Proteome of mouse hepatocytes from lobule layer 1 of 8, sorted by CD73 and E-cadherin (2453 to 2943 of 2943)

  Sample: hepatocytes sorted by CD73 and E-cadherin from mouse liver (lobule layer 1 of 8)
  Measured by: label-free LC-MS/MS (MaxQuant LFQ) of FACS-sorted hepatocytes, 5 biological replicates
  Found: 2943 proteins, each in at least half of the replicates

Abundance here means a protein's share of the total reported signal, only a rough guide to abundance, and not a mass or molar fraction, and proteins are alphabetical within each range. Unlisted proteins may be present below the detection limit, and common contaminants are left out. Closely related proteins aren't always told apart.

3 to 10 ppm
  9930111J21Rik2 [Q5SVP2]
  Aars2 [Q14CH7]
  Aarsd1 [Q3THG9]
  Abca8b [Q8K440]
  Abcf2 [Q99LE6]
  Acot7 [Q91V12]
  Acp2 [P24638]
  Acyp1 [P56376]
  Aga [Q64191]
  Agmo [Q8BS35]
  Agt [P11859]
  Akr1b1 [P45376]
  Ankfy1 [Q810B6]
  Arfgef2 [A2A5R2]
  Atp2b1 [G5E829]
  Atp6v1f [Q9D1K2]
  B4galt1 [P15535]
  Bag6 [Q9Z1R2]
  Bco2 [Q99NF1]
  Brcc3 [P46737]
  Bst2 [Q8R2Q8]
  C2cd2l [Q80X80]
  C8b [Q8BH35]
  Ca8 [P28651]
  Capn1 [O35350]
  Capn2 [O08529]
  Casp6 [O08738]
  Ccdc124 [Q9D8X2]
  Ces2b [Q6PDB7]
  Cfhr4 [E9PUM5]
  Chchd6 [Q91VN4]
  Cldn3 [Q9Z0G9]
  Cmc2 [Q8K199]
  Cmtm6 [Q9CZ69]
  Cops6 [O88545]
  Coq10b [Q3THF9]
  Cpne1 [Q8C166]
  Crkl [P47941]
  Csnk2a2 [O54833]
  Ctcf [Q61164]
  Cul3 [Q9JLV5]
  Cutc [Q9D8X1]
  Czib [Q8BHG2]
  Dag1 [Q62165]
  Dctn2 [Q99KJ8]
  Ddx23 [D3Z0M9]
  Ddx42 [Q810A7]
  Denr [Q9CQJ6]
  Dhrs11 [Q3U0B3]
  Dhrs3 [O88876]
  Dnajb2 [Q9QYI5]
  Dnajc1 [Q61712]
  Dnajc22 [Q8CHS2]
  Dnase2 [P56542]
  Dtd2 [Q8BHA3]
  Dync1i2 [O88487]
  Dync1li1 [Q8R1Q8]
  Efr3a [Q8BG67]
  Eif2b5 [Q8CHW4]
  Eif2s3y [Q9Z0N2]
  Eps15 [P42567]
  Erc1 [Q99MI1]
  Esyt2 [Q3TZZ7]
  Etnk2 [A7MCT6]
  F10 [O88947]
  Fam210a [Q8BGY7]
  Farp1 [F8VPU2]
  Fbxo6 [Q9QZN4]
  Fdft1 [P53798]
  Fetub [Q9QXC1]
  Fgl1 [Q71KU9]
  Fkbp5 [Q64378]
  Fmo2 [Q8K2I3]
  Fmo4 [Q8VHG0]
  Fn1 [P11276]
  FRRS1 [Q8K385]
  Fubp1 [Q91WJ8]
  Fubp3 [A2AJ72]
  Fuom [Q8R2K1]
  Galns [Q571E4]
  Ghitm [Q91VC9]
  Gjb2 [Q00977]
  Glyr1 [Q922P9]
  Gnaq [P21279]
  Gosr1 [O88630]
  Gpcpd1 [Q8C0L9]
  Gpld1 [O70362]
  Gsta2 [P10648]
  Guf1 [Q8C3X4]
  Hexb [P20060]
  Hnrnpdl [Q9Z130]
  Hspa4l [P48722]
  Igbp1 [Q61249]
  Igf2r [Q07113]
  Ilf3 [Q9Z1X4]
  Inpp1 [P49442]
  Ipo4 [Q8VI75]
  Ipo5 [Q8BKC5]
  Irf3 [P70671]
  Itpr1 [P11881]
  Kpna1 [Q60960]
  Lars2 [Q8VDC0]
  Lcat [P16301]
  Lin7a [Q8JZS0]
  Lrg1 [Q91XL1]
  Lrrc47 [Q505F5]
  Map1lc3b [Q9CQV6]
  Mapk1 [P63085]
  Mapk14 [P47811]
  Marchf6 [Q6ZQ89]
  Metap1d [Q9CPW9]
  Mprip [P97434]
  Mrpl18 [Q9CQL5]
  Mrpl51 [Q9CPY1]
  Mrpl54 [Q9CPW3]
  Mrpl55 [Q9CZ83]
  Msrb1 [Q9JLC3]
  Msrb2 [Q78J03]
  Mt1 [P02802]
  Mthfd1l [Q3V3R1]
  Muc5b [E9Q5I3]
  Mul1 [Q8VCM5]
  Mylk [Q6PDN3]
  Myo1e [E9Q634]
  Myorg [Q69ZQ1]
  Naa50 [Q6PGB6]
  Nap1l4 [Q78ZA7]
  Napsa [O09043]
  Ncstn [P57716]
  Nhlrc3 [Q8CCH2]
  Nin [Q61043]
  Nmi [O35309]
  Nmnat1 [Q9EPA7]
  Nmnat3 [Q99JR6]
  Nnmt [O55239]
  Nop2 [Q922K7]
  Npepl1 [Q6NSR8]
  Nqo1 [Q64669]
  Nudcd2 [Q9CQ48]
  Nudt5 [Q9JKX6]
  Nufip2 [Q5F2E7]
  Numb [Q9QZS3]
  Nup133 [Q8R0G9]
  Nup205 [B9EJ54]
  Nup93 [Q8BJ71]
  Nxf1 [Q99JX7]
  Obsl1 [D3YYU8]
  Ostf1 [Q62422]
  Parp1 [P11103]
  Pcnp [Q6P8I4]
  Pdap1 [Q3UHX2]
  Pdlim1 [O70400]
  Pdp2 [Q504M2]
  Pds5b [Q4VA53]
  Pes1 [Q9EQ61]
  Pex12 [Q8VC48]
  Pex13 [Q9D0K1]
  Pfas [Q5SUR0]
  Pgap1 [Q3UUQ7]
  Phlda1 [Q62392]
  Phpt1 [Q9DAK9]
  Pi4k2a [Q2TBE6]
  Pla2g15 [Q8VEB4]
  Plekha6 [Q7TQG1]
  Plscr1 [Q9JJ00]
  Pmvk [Q9D1G2]
  Pnkd [Q69ZP3]
  Pnn [O35691]
  Polr2h [Q923G2]
  Ppp2r5d [Q91V89]
  Ppp5c [Q60676]
  Prkaa2 [Q8BRK8]
  Prkag1 [O54950]
  Prkar1a [Q9DBC7]
  Prkra [Q9WTX2]
  Psme3 [P61290]
  Ptdss1 [Q99LH2]
  Ptpn11 [P35235]
  Puf60 [Q3UEB3]
  Pygb [Q8CI94]
  Pyurf [Q9D1C3]
  Qrsl1 [Q9CZN8]
  Rab5a [Q9CQD1]
  Rai14 [Q9EP71]
  Rala [P63321]
  Rap1b [Q99JI6]
  Rbbp7 [Q60973]
  Rbks [Q8R1Q9]
  Rbm15 [Q0VBL3]
  Rbm17 [Q8JZX4]
  Reep5 [Q60870]
  Retreg3 [Q9CQV4]
  Rmnd1 [Q8CI78]
  Rnf114 [Q9ET26]
  Rras [P10833]
  Rras2 [P62071]
  Saa1 [P05366]
  Sat2 [Q6P8J2]
  Sco2 [Q8VCL2]
  Sdf2 [Q9DCT5]
  Sdr39u1 [Q5M8N4]
  Sdr42e1 [Q9D665]
  Sec23ip [Q6NZC7]
  Selenoi [Q80TA1]
  Serpind1 [P49182]
  Sgta [Q8BJU0]
  Sh3bgrl2 [Q8BG73]
  Slc16a10 [Q3U9N9]
  Slc25a46 [Q9CQS4]
  Slc27a4 [Q91VE0]
  Smarcc2 [Q6PDG5]
  Smarcd2 [Q99JR8]
  Smc3 [Q9CW03]
  Snw1 [Q9CSN1]
  Snx5 [Q9D8U8]
  Spag9 [Q58A65]
  Sphk2 [Q9JIA7]
  Sppl2a [Q9JJF9]
  Spryd7 [Q3TFQ1]
  Srrm1 [Q52KI8]
  Stard9 [Q80TF6]
  Stau1 [Q9Z108]
  Stx12 [Q9ER00]
  Sub1 [P11031]
  Supt16h [Q920B9]
  Syap1 [Q9D5V6]
  Tamm41 [Q3TUH1]
  Taok3 [Q8BYC6]
  Tcf25 [Q8R3L2]
  Tcirg1 [Q9JHF5]
  Tefm [Q5SSK3]
  Tex2 [Q6ZPJ0]
  Tfrc [Q62351]
  Timm21 [Q8CCM6]
  Timm22 [Q9CQ85]
  Tjp3 [Q9QXY1]
  Tm9sf1 [Q9DBU0]
  Tmbim6 [Q9D2C7]
  Tmem38b [Q9DAV9]
  Tnpo1 [Q8BFY9]
  Tor1a [Q9ER39]
  Tor1b [Q9ER41]
  Tpm2 [P58774]
  Tra2a [Q6PFR5]
  Trappc3 [O55013]
  Trim25 [Q61510]
  Trnt1 [Q8K1J6]
  Tsn [Q62348]
  Tspan4 [Q9DCK3]
  Tstd3 [Q9D0B5]
  Ubtf [P25976]
  Usp15 [Q8R5H1]
  Usp4 [P35123]
  Utp4 [Q8R2N2]
  Vars2 [Q3U2A8]
  Vkorc1l1 [Q6TEK5]
  Vps13a [Q5H8C4]
  Vps25 [Q9CQ80]
  Vps26b [Q8C0E2]
  Vps36 [Q91XD6]
  Vps45 [P97390]
  Wdr5 [P61965]
  Xpnpep1 [Q6P1B1]
  Xpo7 [Q9EPK7]
  Xrn2 [Q9DBR1]
  Zfr [O88532]
  Zw10 [O54692]

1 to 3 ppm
  2310061I04Rik [B8JJ66]
  Abcf3 [Q8K268]
  Abcg5 [Q99PE8]
  Ablim3 [Q69ZX8]
  Akap8 [Q9DBR0]
  Akt2 [Q60823]
  Alg11 [Q3TZM9]
  Alg9 [Q8VDI9]
  Anxa1 [P10107]
  Ap3m1 [Q9JKC8]
  Atg3 [Q9CPX6]
  Atg5 [Q99J83]
  Atp1a4 [Q9WV27]
  Atxn2l [Q7TQH0]
  Baiap2 [Q8BKX1]
  Baiap2l1 [Q9DBJ3]
  Bcl2l1 [Q64373]
  Bola2 [Q8BGS2]
  Brix1 [Q9DCA5]
  Bud31 [Q6PGH1]
  C1s1 [Q8CG14]
  C4bpa [P08607]
  C5 [P06684]
  Cad [B2RQC6]
  Cars2 [Q8BYM8]
  Casp3 [P70677]
  Cd47 [Q61735]
  Chid1 [Q922Q9]
  Clec2d [Q91V08]
  Copg2 [Q9QXK3]
  Cops8 [Q8VBV7]
  Coro7 [Q9D2V7]
  Cpsf2 [O35218]
  Crk [Q64010]
  Cstf1 [Q99LC2]
  Cul1 [Q9WTX6]
  Cyp20a1 [Q8BKE6]
  Cyp2c38 [P56655]
  Ddx18 [Q8K363]
  Ddx27 [Q921N6]
  Dek [Q7TNV0]
  Diablo [Q9JIQ3]
  Dnajb4 [Q9D832]
  Dnajc13 [G3X922]
  Dnlz [Q9D113]
  Dusp3 [Q9D7X3]
  Ecpas [Q6PDI5]
  Edc4 [Q3UJB9]
  Eif1a [Q60872]
  Enpp3 [Q6DYE8]
  Ergic2 [Q9CR89]
  Exosc4 [Q921I9]
  Fam114a1 [Q9D281]
  Fam114a2 [Q8VE88]
  Fam3c [Q91VU0]
  Fam98b [Q80VD1]
  Fdx2 [Q9CPW2]
  Flii [Q9JJ28]
  G6pdx [Q00612]
  Galk2 [Q68FH4]
  Gatd1 [Q8BFQ8]
  Ghdc [Q99J23]
  Gls2 [Q571F8]
  Gnpat [P98192]
  Gstm5 [P48774]
  Guk1 [Q64520]
  Gvin1 [Q80SU7]
  Gyg1 [Q9R062]
  H1-5 [P43276]
  Helz2 [E9QAM5]
  Herpud1 [Q9JJK5]
  Idnk [Q8R0J8]
  Iigp1c [Q3UED7]
  Ilk [O55222]
  Jpt2 [Q6PGH2]
  Klhdc7a [A2APT9]
  Ktn1 [A0A087WQF8]
  Larp4b [Q6A0A2]
  Lgalsl [Q8VED9]
  Lipt1 [Q8VCM4]
  Lrrfip1 [Q3UZ39]
  Lsm2 [O35900]
  Luc7l3 [Q5SUF2]
  Map2k3 [O09110]
  Map7 [O88735]
  Mapre3 [Q6PER3]
  Mgat1 [P27808]
  Miga2 [Q8BK03]
  Minpp1 [Q9Z2L6]
  Mocs2 [Q9Z223]
  Mrpl34 [Q99N91]
  Mrps16 [Q9CPX7]
  Mrps18a [Q99N85]
  Mtor [Q9JLN9]
  Nat10 [Q8K224]
  Nckap1 [P28660]
  Ncoa5 [Q91W39]
  Nelfa [Q8BG30]
  Nherf2 [Q9JHL1]
  Nhlrc2 [Q8BZW8]
  Nmral1 [Q8K2T1]
  Nop16 [Q9CPT5]
  Nt5c3a [Q9D020]
  Nup153 [E9Q3G8]
  Nup35 [Q8R4R6]
  Ogfr [Q99PG2]
  Paip1 [Q8VE62]
  Parp12 [Q8BZ20]
  Pde3b [Q61409]
  Pfdn2 [O70591]
  Pgghg [Q8BP56]
  Phkg2 [Q9DB30]
  Pid1 [Q3UBG2]
  Pigs [Q6PD26]
  Pigt [Q8BXQ2]
  Pik3ap1 [Q9EQ32]
  Pip4p1 [Q3TWL2]
  Ppih [Q9D868]
  Ppil1 [Q9D0W5]
  Prorsd1 [Q9D820]
  Prpf31 [Q8CCF0]
  Prps2 [Q9CS42]
  Prune2 [Q52KR3]
  Psmb10 [O35955]
  Psmg1 [Q9JK23]
  Ptcd2 [Q8R3K3]
  Pum3 [Q8BKS9]
  Pxn [Q8VI36]
  Rabggta [Q9JHK4]
  Rae1 [Q8C570]
  Rpl7l1 [Q9D8M4]
  Rrp12 [Q6P5B0]
  Rtn4 [Q99P72]
  Saa2 [P05367]
  Safb2 [Q80YR5]
  Sbf1 [Q6ZPE2]
  Sc5d [O88822]
  Sec24b [Q80ZX0]
  Serpina10 [Q8R121]
  Serpina6 [Q06770]
  Serpinf2 [Q61247]
  Sh3rf3 [Q8C120]
  Shtn1 [Q8K2Q9]
  Sil1 [Q9EPK6]
  Slc12a7 [Q9WVL3]
  Slc17a2 [Q5SZA1]
  Slc31a1 [Q8K211]
  Slc39a4 [Q78IQ7]
  Smarca5 [Q91ZW3]
  Smpd1 [Q04519]
  Son [Q9QX47]
  Sqle [P52019]
  Sqstm1 [Q64337]
  Steap3 [Q8CI59]
  Stra6l [Q9DBN1]
  Stx16 [Q8BVI5]
  Stx7 [O70439]
  Tap1 [P21958]
  Tbcb [Q9D1E6]
  Tcerg1 [Q8CGF7]
  Tcof1 [O08784]
  Tgoln1/Tgoln2 [Q62313]
  Thoc2 [B1AZI6]
  Timm10b [Q9WV96]
  Tln2 [Q71LX4]
  Tmed3 [Q78IS1]
  Tom1 [O88746]
  Tor2a [P0C7W3]
  Trappc8 [E9PY51]
  Tsg101 [Q61187]
  Ttll12 [Q3UDE2]
  Ube2h [P62257]
  Ube2m [P61082]
  Uqcc1 [Q9CWU6]
  Usp47 [Q8BY87]
  Usp7 [Q6A4J8]
  Vamp7 [P70280]
  Vps35l [Q8BWQ6]
  Vti1b [O88384]
  Wdfy1 [E9Q4P1]
  Wdr26 [Q8C6G8]
  Yes1 [Q04736]
  Zfyve1 [Q810J8]
  Znf326 [O88291]

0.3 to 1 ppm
  Acbd3 [Q8BMP6]
  Aifm2 [Q8BUE4]
  Babam2 [Q8K3W0]
  Ccdc167 [Q9D162]
  Cd2ap [Q9JLQ0]
  Cda [P56389]
  Cstf3 [Q99LI7]
  Cuta [Q9CQ89]
  Dctn1 [O08788]
  Drg2 [Q9QXB9]
  Dtd1 [Q9DD18]
  Gak [Q99KY4]
  Gde1 [Q9JL56]
  H2ax [P27661]
  Hgsnat [Q3UDW8]
  Ist1 [Q9CX00]
  Lancl1 [O89112]
  Luc7l [Q9CYI4]
  Map4 [P27546]
  Myh11 [O08638]
  Ncbp1 [Q3UYV9]
  Nup62 [Q63850]
  Pitpna [P53810]
  Prpf4 [Q9DAW6]
  Rbmx [Q9WV02]
  Rnps1 [Q99M28]
  Sfxn1 [Q99JR1]
  Sigirr [Q9JLZ8]
  Snx6 [Q6P8X1]
  Supt5h [O55201]
  Synm [Q70IV5]
  Tapbpl [Q8VD31]
  Tekt4 [Q149S1]
  Use1 [Q9CQ56]
  Zfyve21 [Q8VCM3]

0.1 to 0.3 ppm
  Gldc [Q91W43]
  Wdr73 [Q9CWR1]

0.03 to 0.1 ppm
  Aldh1b1 [Q9CZS1]
  Bckdk [O55028]
  Hal [P35492]